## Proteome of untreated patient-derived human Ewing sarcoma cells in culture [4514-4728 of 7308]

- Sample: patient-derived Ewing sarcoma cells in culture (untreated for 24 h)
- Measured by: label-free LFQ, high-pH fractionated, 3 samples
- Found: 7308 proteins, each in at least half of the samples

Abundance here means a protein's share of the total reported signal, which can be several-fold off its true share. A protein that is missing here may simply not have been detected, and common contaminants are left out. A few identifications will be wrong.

4514. LPIN2	10 ppm
4515. CCDC90B	10 ppm
4516. LACTB	10 ppm
4517. ARL6IP5	10 ppm
4518. SUGP1	10 ppm
4519. IL13RA1	10 ppm
4520. POLR3A	10 ppm
4521. MYD88	10 ppm
4522. DST	10 ppm
4523. OTUD7B	10 ppm
4524. GAS1	10 ppm
4525. ANKRD54	10 ppm
4526. APOE	10 ppm
4527. TMSB15B/TMSB15A	10 ppm
4528. ATP13A3	10 ppm
4529. RINT1	10 ppm
4530. GADD45GIP1	10 ppm
4531. NDUFA3	10 ppm
4532. SNIP1	10 ppm
4533. VPS37B	10 ppm
4534. FHIP2B	10 ppm
4535. NRCAM	10 ppm
4536. APAF1	10 ppm
4537. MPDU1	10 ppm
4538. C2orf49	10 ppm
4539. RMC1	10 ppm
4540. DMXL2	10 ppm
4541. PHF14	10 ppm
4542. RALBP1	9.9 ppm
4543. GNPDA2	9.9 ppm
4544. TONSL	9.9 ppm
4545. GKAP1	9.9 ppm
4546. RAB33B	9.9 ppm
4547. FUT8	9.9 ppm
4548. ITGB1BP1	9.9 ppm
4549. ITM2A	9.9 ppm
4550. WDR89	9.9 ppm
4551. RNASET2	9.9 ppm
4552. USP16	9.9 ppm
4553. SLC25A25	9.9 ppm
4554. LSM1	9.9 ppm
4555. PKP4	9.9 ppm
4556. CASKIN2	9.9 ppm
4557. TRNT1	9.9 ppm
4558. NQO1	9.9 ppm
4559. SDC4	9.9 ppm
4560. BAIAP2	9.8 ppm
4561. CBR4	9.8 ppm
4562. CLN6	9.8 ppm
4563. METTL5	9.8 ppm
4564. ERGIC1	9.8 ppm
4565. ANKRD44	9.8 ppm
4566. DPH5	9.8 ppm
4567. ACVR1	9.8 ppm
4568. JUP	9.8 ppm
4569. NME3	9.8 ppm
4570. IRF3	9.8 ppm
4571. FAM111B	9.8 ppm
4572. SMPD4	9.8 ppm
4573. KIF13B	9.8 ppm
4574. PEX1	9.8 ppm
4575. LRWD1	9.7 ppm
4576. PPP1R21	9.7 ppm
4577. RHOBTB3	9.7 ppm
4578. EXTL3	9.7 ppm
4579. POLR2M	9.7 ppm
4580. RNASEL	9.7 ppm
4581. USE1	9.7 ppm
4582. FHIP1B	9.7 ppm
4583. ZFPL1	9.7 ppm
4584. SMAD2	9.7 ppm
4585. ERAL1	9.7 ppm
4586. DENND4C	9.7 ppm
4587. NXT2	9.7 ppm
4588. SH3BP5L	9.7 ppm
4589. DDX31	9.7 ppm
4590. MEAK7	9.7 ppm
4591. CASC3	9.7 ppm
4592. SHPK	9.6 ppm
4593. DDHD1	9.6 ppm
4594. RCC1L	9.6 ppm
4595. GOLPH3L	9.6 ppm
4596. ASAP1	9.6 ppm
4597. CEACAM1	9.6 ppm
4598. MYPN	9.6 ppm
4599. MRPS25	9.6 ppm
4600. ACSS2	9.6 ppm
4601. MCM3AP	9.6 ppm
4602. RAB4B	9.5 ppm
4603. LOXHD1	9.5 ppm
4604. SETD2	9.5 ppm
4605. STRADA	9.5 ppm
4606. COL5A1	9.5 ppm
4607. FXN	9.5 ppm
4608. PIP5K1C	9.5 ppm
4609. MCRS1	9.5 ppm
4610. AKR1D1	9.5 ppm, found in 2 of 3
4611. IGSF10	9.5 ppm
4612. MYCBP2	9.5 ppm
4613. ANAPC4	9.5 ppm
4614. PRDM2	9.5 ppm
4615. KMT2A	9.5 ppm
4616. COA4	9.5 ppm
4617. MGAT2	9.4 ppm
4618. STX17	9.4 ppm
4619. PHAX	9.4 ppm
4620. PARP9	9.4 ppm
4621. FN3K	9.4 ppm
4622. POMP	9.4 ppm
4623. DTX3	9.4 ppm
4624. MRPL2	9.4 ppm
4625. AGGF1	9.4 ppm
4626. FLVCR1	9.4 ppm
4627. SYTL2	9.4 ppm
4628. MED22	9.4 ppm
4629. FAM171A2	9.4 ppm
4630. CDK6	9.4 ppm
4631. SLC43A1	9.4 ppm
4632. COG2	9.4 ppm
4633. LRRC8D	9.4 ppm
4634. ABL1	9.3 ppm
4635. PLTP	9.3 ppm
4636. LCLAT1	9.3 ppm
4637. KHNYN	9.3 ppm
4638. NUB1	9.3 ppm
4639. TMX4	9.3 ppm
4640. PISD	9.3 ppm
4641. RRM2B	9.3 ppm
4642. NCBP3	9.3 ppm
4643. GTF2E2	9.3 ppm
4644. COX11	9.3 ppm
4645. RARG	9.3 ppm
4646. FBXO38	9.3 ppm
4647. WDR76	9.3 ppm
4648. GPC1	9.3 ppm
4649. ERMP1	9.2 ppm
4650. KAT7	9.2 ppm
4651. ZNFX1	9.2 ppm
4652. DPYD	9.2 ppm
4653. TAF5	9.2 ppm
4654. SLC12A6	9.2 ppm
4655. EXOC6B	9.2 ppm
4656. EXD2	9.2 ppm
4657. NEMP1	9.2 ppm
4658. CKS1B	9.2 ppm
4659. YIPF4	9.2 ppm
4660. BIRC5	9.2 ppm
4661. PMS1	9.2 ppm
4662. SDHD	9.1 ppm
4663. PCDHB2	9.1 ppm
4664. TRIM32	9.1 ppm
4665. HSF1	9.1 ppm
4666. SHOC2	9.1 ppm
4667. TRAPPC5	9.1 ppm
4668. KIAA1217	9.1 ppm
4669. PEAK1	9.1 ppm
4670. CRIM1	9.1 ppm
4671. NFYC	9.1 ppm
4672. R3HDM2	9.1 ppm
4673. FNDC3A	9.1 ppm
4674. JUND	9.1 ppm
4675. MRPS15	9 ppm
4676. VIPAS39	9 ppm
4677. ARL2BP	9 ppm
4678. GNB1L	9 ppm
4679. TMTC3	9 ppm
4680. SAP130	9 ppm
4681. VTI1A	9 ppm
4682. CLDND1	9 ppm
4683. COA6	9 ppm
4684. NDUFAF3	9 ppm
4685. SKA1	9 ppm
4686. SLC11A2	9 ppm, found in 2 of 3
4687. GCSH	9 ppm
4688. INTS12	9 ppm
4689. EHMT2	9 ppm
4690. KLHL13/KLHL9	9 ppm
4691. TOM1L1	9 ppm
4692. SH2D4A	9 ppm
4693. TBC1D13	9 ppm
4694. DHX40	9 ppm
4695. TMLHE	8.9 ppm
4696. ATP10D	8.9 ppm
4697. ODF2	8.9 ppm
4698. METTL26	8.9 ppm
4699. AP3B2	8.9 ppm
4700. BUD23	8.9 ppm
4701. FZD6	8.9 ppm
4702. DCTN5	8.9 ppm
4703. PRR14L	8.9 ppm
4704. SKA3	8.9 ppm
4705. VPS26C	8.9 ppm
4706. ARHGEF10	8.9 ppm
4707. INTS2	8.9 ppm
4708. STK10	8.9 ppm
4709. OSBPL6	8.9 ppm
4710. ERF	8.9 ppm
4711. SYNRG	8.9 ppm
4712. GINM1	8.9 ppm
4713. CD58	8.9 ppm
4714. KANK1	8.9 ppm
4715. KIAA0825	8.8 ppm, found in 2 of 3
4716. MRPL16	8.8 ppm
4717. RAD17	8.8 ppm
4718. TRIM24	8.8 ppm
4719. RSRC2	8.8 ppm
4720. PMM1	8.8 ppm
4721. ACAD8	8.8 ppm
4722. KMT2D	8.8 ppm
4723. FBXL18	8.8 ppm
4724. MBD1	8.8 ppm
4725. EML3	8.8 ppm
4726. OXA1L	8.8 ppm
4727. TMEM87B	8.7 ppm
4728. NCK2	8.7 ppm